## Mmp7, Matrilysin, Mus musculus

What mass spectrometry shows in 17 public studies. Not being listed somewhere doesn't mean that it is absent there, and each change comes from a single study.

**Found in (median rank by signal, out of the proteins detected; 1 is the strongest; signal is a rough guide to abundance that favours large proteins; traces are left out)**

  Paneth cells (Mus musculus with Salmonella enterica) [no. 240 of 4600 (1 study)]
  Paneth cells [no. 250 of 4600 (1 study)]
  prostate [no. 330 of 3100 (2 studies, 260 to 390)]
  intestinal organoids [no. 690 of 4600 (3 studies, 520 to 840)]
  ileum [no. 1400 of 6100 (1 study)]
  small intestine epithelium [no. 1500 of 4900 (1 study)]
  small intestine [no. 1900 of 6900 (1 study)]
  intestine [no. 2600 of 8000 (1 study)]
  jejunum [no. 2700 of 7600 (2 studies, 840 to 4500)]
  colon (Mus musculus with Citrobacter rodentium) [no. 2400 of 4700 (1 study)]

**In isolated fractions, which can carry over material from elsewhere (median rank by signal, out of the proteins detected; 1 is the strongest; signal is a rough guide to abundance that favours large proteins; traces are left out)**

  prostate organoids, culture medium [no. 3 of 310 (1 study)]
  prostate dorsolateral lobe, extracellular matrix [no. 240 of 1200 (1 study)]

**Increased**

  Hpb infection (day 14) vs naive, in mast cell ST2 cKO mice, in duodenum of adult MCPT5Cre x ST2f/f mast cell ST2 conditional knockout mice: 2.5x (n=4)
  hymeglusin vs untreated control, in mouse small intestinal organoids grown in culture: 2.1x (n=3)
  Tmem232 knockout vs wild type, in sperm from the cauda epididymis of 8-week-old male mice: 5.7x (n=3)

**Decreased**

  differentiated enterocyte-like state (Wnt inhibition with IWP-2) vs crypt-like state (Wnt stimulation with CHIR99021), in mini-gut organoids grown from mouse Lgr5+ intestinal stem cells in Matrigel: 2.1x (n=3)
  differentiated (Wnt inhibition, IWP-2) vs crypt-like (Wnt stimulation, CHIR99021), in mini-gut organoids grown in Matrigel from mouse Lgr5+ intestinal stem cells: 2.1x (n=3)
  4-OHT-induced Cdk8 deletion (Cdk8/19 knockout) vs ethanol vehicle, in small intestinal organoids from VillinCreER T2 Cdk8 flox/flox Cdk19 knockout mice: 1.9x (n=3)